## Plasma proteins in gilthead sea bream (Sparus aurata) with low Sparicotyle chrysophrii infection versus unexposed fish

Sparicotyle chrysophrii is a monogenean flatworm that attaches to the gills of gilthead sea bream and feeds on blood, causing anaemia. Juvenile fish were infected through water from a tank of infected fish, and those with 1 to 50 worms were compared with unexposed fish from the same stock. Plasma was depleted of albumin by ethanol precipitation and analysed by SWATH mass spectrometry.

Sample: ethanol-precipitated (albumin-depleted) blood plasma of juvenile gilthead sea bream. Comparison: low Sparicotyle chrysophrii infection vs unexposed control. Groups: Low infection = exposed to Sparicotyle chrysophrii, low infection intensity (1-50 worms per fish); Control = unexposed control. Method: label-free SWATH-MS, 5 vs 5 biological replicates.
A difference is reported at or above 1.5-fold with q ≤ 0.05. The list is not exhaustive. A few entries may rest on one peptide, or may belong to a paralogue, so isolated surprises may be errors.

Of 216 proteins compared, 2 were higher and none lower in “Low infection” than in “Control”.

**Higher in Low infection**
• D0VB93 – Estrogen-regulated protein: 3.1x, 5/5 agree
• LOC115566727 – Apolipoprotein A-IV-like: 3x, 5/5 agree

An estrogen-regulated protein and an apolipoprotein A-IV-like protein are higher in infected fish, and the latter fits a disturbance of lipid transport. Control fish were held in a separate tank, so tank conditions coincide with exposure.